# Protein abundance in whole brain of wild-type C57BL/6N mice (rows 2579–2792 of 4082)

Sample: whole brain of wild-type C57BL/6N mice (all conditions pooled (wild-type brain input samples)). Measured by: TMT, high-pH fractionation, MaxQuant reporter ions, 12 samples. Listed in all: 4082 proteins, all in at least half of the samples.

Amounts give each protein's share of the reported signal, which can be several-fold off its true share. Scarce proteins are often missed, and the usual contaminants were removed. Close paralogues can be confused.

rank	gene_name	description	share (ppm)
2579	Ublcp1	Ubiquitin-like domain-containing CTD phosphatase 1	39
2580	Vps53	Vacuolar protein sorting-associated protein 53 homolog	39
2581	Gpatch11	G patch domain-containing protein 11	39
2582	Vars2	Valine--tRNA ligase, mitochondrial	39
2583	Snx17	Sorting nexin-17	39
2584	Penk	Proenkephalin-A	39
2585	Commd8	COMM domain-containing protein 8	39
2586	Nt5c3b	7-methylguanosine phosphate-specific 5'-nucleotidase	39
2587	Magt1	Dolichyl-diphosphooligosaccharide--protein glycosyltransferase subunit MAGT1	39
2588	Tsnax	Translin-associated protein X	39
2589	Pnpla6	Patatin-like phospholipase domain-containing protein 6	39
2590	Nptx1	Neuronal pentraxin-1	39
2591	Ptk2	Focal adhesion kinase 1	39
2592	Rbm8a	RNA-binding protein 8A	39
2593	Timm10b	Mitochondrial import inner membrane translocase subunit Tim10 B	39
2594	Ccdc124	Coiled-coil domain-containing protein 124	39
2595	Hycc2	Hyccin 2	39
2596	Rabl6	Rab-like protein 6	38
2597	Vta1	Vacuolar protein sorting-associated protein VTA1 homolog	38
2598	Prkab1	5'-AMP-activated protein kinase subunit beta-1	38
2599	Chchd6	MICOS complex subunit Mic25	38
2600	Sun1	SUN domain-containing protein 1	38
2601	Atg7	Ubiquitin-like modifier-activating enzyme ATG7	38
2602	Abcf2	ATP-binding cassette sub-family F member 2	38
2603	Ndufb4	NADH dehydrogenase [ubiquinone] 1 beta subcomplex subunit 4	38
2604	Mark1	Serine/threonine-protein kinase MARK1	38
2605	Actr3b	Actin-related protein 3B	38
2606	Kng1	Kininogen-1	38
2607	Atxn2	Ataxin-2	38
2608	Cope	Coatomer subunit epsilon	38
2609	Th	Tyrosine 3-monooxygenase	38
2610	Eefsec	Selenocysteine-specific elongation factor	38
2611	Mrps9	Small ribosomal subunit protein uS9m	38
2612	Mapk8ip3	C-Jun-amino-terminal kinase-interacting protein 3	38
2613	Cav1	Caveolin-1	38
2614	Ank3	Ankyrin-3	38
2615	Serpina1d	Alpha-1-antitrypsin 1-4	38
2616	Maged1	Melanoma-associated antigen D1	37
2617	Rbx1	E3 ubiquitin-protein ligase RBX1	37
2618	Ap1s1	AP-1 complex subunit sigma-1A	37
2619	Efcab3	EF-hand calcium binding domain 3	37
2620	Clptm1	Putative lipid scramblase CLPTM1	37
2621	Abr	Active breakpoint cluster region-related protein	37
2622	Cit	Citron Rho-interacting kinase	37
2623	Ufsp2	Ufm1-specific protease 2	37
2624	Cdk17	Cyclin-dependent kinase 17	37
2625	Fsd1l	FSD1-like protein	37
2626	Shfl	Shiftless antiviral inhibitor of ribosomal frameshifting protein homolog	37
2627	Rell2	RELT-like protein 2	37
2628	Ric8a	Chaperone Ric-8A	37
2629	Tor1aip2	Torsin-1A-interacting protein 2	37
2630	Ubxn7	UBX domain-containing protein 7	37
2631	Rbm4b/Rbm4	RNA-binding protein 4B	37
2632	Dmwd	Dystrophia myotonica WD repeat-containing protein	37
2633	Pip4k2c	Phosphatidylinositol 5-phosphate 4-kinase type-2 gamma	36
2634	Atg4b	Cysteine protease ATG4B	36
2635	Rab4b	RAB4B, member RAS oncogene family	36
2636	Ifit1	Antiviral innate immune response effector IFIT1	36
2637	Copg1	Coatomer subunit gamma-1	36
2638	Fam91a1	Protein FAM91A1	36
2639	Zc3h15	Zinc finger CCCH domain-containing protein 15	36
2640	Ptgr1	Prostaglandin reductase 1	36
2641	Capn1	Calpain-1 catalytic subunit	36
2642	Tmed9	Transmembrane emp24 domain-containing protein 9	36
2643	Abraxas2	BRISC complex subunit Abraxas 2	36
2644	Myl6b	Myosin light chain 6B	36
2645	Mrpl28	Large ribosomal subunit protein bL28m	36
2646	Mlf2	Myeloid leukemia factor 2	36
2647	Gulp1	PTB domain-containing engulfment adapter protein 1	36
2648	Homer2	Homer protein homolog 2	36
2649	Htatsf1	17S U2 SnRNP complex component HTATSF1	36
2650	Cmtr1	Cap-specific mRNA (nucleoside-2'-O-)-methyltransferase 1	36
2651	S100a11	Protein S100-A11	36
2652	Mcts1/Mcts2	Malignant T-cell-amplified sequence 1	36
2653	Lin7c	Protein lin-7 homolog C	36
2654	Skic3	Superkiller complex protein 3	35
2655	Syt7	Synaptotagmin-7	35
2656	Nucb2	Nucleobindin-2	35
2657	Eef1e1	Eukaryotic translation elongation factor 1 epsilon-1	35
2658	Fam210a	Protein FAM210A	35
2659	Opalin	Opalin	35
2660	Cpeb4/Cpeb3/Cpeb2	Cytoplasmic polyadenylation element-binding protein 4	35
2661	Ak5	Adenylate kinase isoenzyme 5	35
2662	Cpd	Carboxypeptidase D	35
2663	Srrm2	Serine/arginine repetitive matrix protein 2	35
2664	Csnk1a1	Casein kinase I isoform alpha	35
2665	Ptprj	Receptor-type tyrosine-protein phosphatase eta	35
2666	Dab2	Disabled homolog 2	35
2667	Ptpn5	Tyrosine-protein phosphatase non-receptor type 5	34
2668	Bid	BH3-interacting domain death agonist	34
2669	Plxna1	Plexin-A1	34
2670	Fxyd6	FXYD domain-containing ion transport regulator 6	34
2671	Gadd45gip1	Large ribosomal subunit protein mL64	34
2672	Gys1	Glycogen [starch] synthase, muscle	34
2673	Mov10	Putative helicase MOV-10	34
2674	Bcas2	Pre-mRNA-splicing factor SPF27	34
2675	Myh11	Myosin-11	34
2676	Hypk	Huntingtin-interacting protein K	34
2677	Ubl5	Ubiquitin-like protein 5	34
2678	Ptk2b	Protein-tyrosine kinase 2-beta	34
2679	Akt2	RAC-beta serine/threonine-protein kinase	34
2680	Uqcrh	Cytochrome b-c1 complex subunit 6, mitochondrial	34
2681	Yme1l1	ATP-dependent zinc metalloprotease YME1L1	34
2682	Rasgrf2	Ras-specific guanine nucleotide-releasing factor 2	33
2683	Chgb	Secretogranin-1	33
2684	Ccar2	Cell cycle and apoptosis regulator protein 2	33
2685	Plcxd3	PI-PLC X domain-containing protein 3	33
2686	Mpp3	MAGUK p55 subfamily member 3	33
2687	Cdc42bpg	Serine/threonine-protein kinase MRCK gamma	33
2688	Pbx1	Pre-B-cell leukemia transcription factor 1	33
2689	Gna12	Guanine nucleotide-binding protein subunit alpha-12	33
2690	Znf326	DBIRD complex subunit ZNF326	33
2691	Ca4	Carbonic anhydrase 4	33
2692	Gpr158	Metabotropic glycine receptor	33
2693	Agpat4	1-acyl-sn-glycerol-3-phosphate acyltransferase delta	33
2694	Dmac2l	ATP synthase subunit s, mitochondrial	33
2695	Nexn	Nexilin	33
2696	Kctd12	BTB/POZ domain-containing protein KCTD12	33
2697	Jam2	Junctional adhesion molecule B	33
2698	Uba5	Ubiquitin-like modifier-activating enzyme 5	33
2699	Nup205	Nucleoporin 205	33
2700	Rmc1	Regulator of MON1-CCZ1 complex	33
2701	Stx17	Syntaxin-17	33
2702	Gap43	Neuromodulin	33
2703	Zcchc24	Zinc finger CCHC domain-containing protein 24	33
2704	Eif2b2	Translation initiation factor eIF2B subunit beta	33
2705	Gfm1	Elongation factor G, mitochondrial	33
2706	Exd2	Exonuclease 3'-5' domain-containing protein 2	33
2707	Elavl4	ELAV-like protein 4	33
2708	Arhgap12	Rho GTPase-activating protein 12	33
2709	Lyrm4	LYR motif-containing protein 4	33
2710	Psme3	Proteasome activator complex subunit 3	33
2711	Skic2	Superkiller complex protein 2	33
2712	Gltp	Glycolipid transfer protein	33
2713	Wasf3	Actin-binding protein WASF3	33
2714	Tbc1d10a	TBC1 domain family member 10A	33
2715	Tubgcp2	Gamma-tubulin complex component 2	32
2716	Slc39a6	Zinc transporter ZIP6	32
2717	Prr36	Proline rich 36	32
2718	Ptprd	Receptor-type tyrosine-protein phosphatase delta	32
2719	Srprb	Signal recognition particle receptor subunit beta	32
2720	Pde1b	Dual specificity calcium/calmodulin-dependent 3',5'-cyclic nucleotide phosphodiesterase 1B	32
2721	Smim12	Small integral membrane protein 12	32
2722	Elp3	Elongator complex protein 3	32
2723	Sptbn4	Spectrin beta chain	32
2724	Spg7	Mitochondrial inner membrane m-AAA protease component paraplegin	32
2725	Vti1b	Vesicle transport through interaction with t-SNAREs homolog 1B	32
2726	Ttc38	Tetratricopeptide repeat protein 38	32
2727	Mrpl46	Large ribosomal subunit protein mL46	32
2728	Ahsg	Alpha-2-HS-glycoprotein	32
2729	Rbm17	Splicing factor 45	32
2730	Habp4	Intracellular hyaluronan-binding protein 4	32
2731	Ube2e3/Ube2e1/Ube2e2	Ubiquitin-conjugating enzyme E2 E3	32
2732	Stub1	E3 ubiquitin-protein ligase CHIP	32
2733	Mtmr9	Myotubularin-related protein 9	32
2734	Plpp3	Phospholipid phosphatase 3	32
2735	Strn	Striatin	32
2736	Cnot1	CCR4-NOT transcription complex subunit 1	32
2737	Pla2g15	Lysosomal phospholipase A and acyltransferase	32
2738	Mrps35	Small ribosomal subunit protein mS35	31
2739	Gdpd1	Lysophospholipase D GDPD1	31
2740	Urb2	URB2 ribosome biogenesis 2 homolog (S. cerevisiae)	31
2741	Gmppa	Mannose-1-phosphate guanylyltransferase regulatory subunit alpha	31
2742	Shank1	SH3 and multiple ankyrin repeat domains protein 1	31
2743	Brd4	Bromodomain-containing protein 4	31
2744	Wdr45b	WD repeat domain phosphoinositide-interacting protein 3	31
2745	Stk38l	Serine/threonine-protein kinase 38-like	31
2746	Pafah1b3	Platelet-activating factor acetylhydrolase IB subunit alpha1	31
2747	Cep170b	Centrosomal protein of 170 kDa protein B	31
2748	Hspa13	Heat shock 70 kDa protein 13	31
2749	Cavin3	Caveolae-associated protein 3	31
2750	Hbs1l	HBS1-like protein	31
2751	Uqcc2	Ubiquinol-cytochrome c reductase complex assembly factor 2	31
2752	Itga6	Integrin alpha-6	31
2753	Tmed10	Transmembrane emp24 domain-containing protein 10	31
2754	Pofut2	GDP-fucose protein O-fucosyltransferase 2	31
2755	Rgs10	Regulator of G-protein signaling 10	31
2756	Ccdc134	Coiled-coil domain-containing protein 134	31
2757	Mavs	Mitochondrial antiviral-signaling protein	31
2758	Git2	ARF GTPase-activating protein GIT2	30
2759	Ranbp9	Ran-binding protein 9	30
2760	Arhgap44	Rho GTPase-activating protein 44	30
2761	Nipsnap3b	Protein NipSnap homolog 3B	30
2762	Asph	Aspartyl/asparaginyl beta-hydroxylase	30
2763	Ndel1	Nuclear distribution protein nudE-like 1	30
2764	Selenof	Selenoprotein F	30
2765	Fmn2	Formin-2	30
2766	Pde2a	cGMP-dependent 3',5'-cyclic phosphodiesterase	30
2767	Ccdc93	Coiled-coil domain-containing protein 93	30
2768	Trim9	E3 ubiquitin-protein ligase TRIM9	30
2769	Dnajc10	DnaJ homolog subfamily C member 10	30
2770	Osbpl6	Oxysterol-binding protein-related protein 6	30
2771	Nbea	Neurobeachin	30
2772	Pdpr	Pyruvate dehydrogenase phosphatase regulatory subunit, mitochondrial	30
2773	Rab11fip2	Rab11 family-interacting protein 2	30
2774	Luc7l	Putative RNA-binding protein Luc7-like 1	30
2775	Map4k5	Mitogen-activated protein kinase kinase kinase kinase 5	30
2776	Spag9	C-Jun-amino-terminal kinase-interacting protein 4	30
2777	Tbl2	Transducin beta-like protein 2	30
2778	Tp53bp1	TP53-binding protein 1	30
2779	Scg5	Neuroendocrine protein 7B2	30
2780	Fblim1	Filamin-binding LIM protein 1	30
2781	Pmvk	Phosphomevalonate kinase	30
2782	Enpp5	Ectonucleotide pyrophosphatase/phosphodiesterase family member 5	30
2783	Wasf2	Actin-binding protein WASF2	30
2784	Wbp11	WW domain-binding protein 11	30
2785	Usp10	Ubiquitin carboxyl-terminal hydrolase 10	29
2786	Ano10	Anoctamin-10	29
2787	Dkc1	H/ACA ribonucleoprotein complex subunit DKC1	29
2788	Mrpl10	Large ribosomal subunit protein uL10m	29
2789	Msra	Mitochondrial peptide methionine sulfoxide reductase	29
2790	Arglu1	Arginine and glutamate-rich protein 1	29
2791	Mrpl50	Large ribosomal subunit protein mL50	29
2792	Necab1	N-terminal EF-hand calcium-binding protein 1	29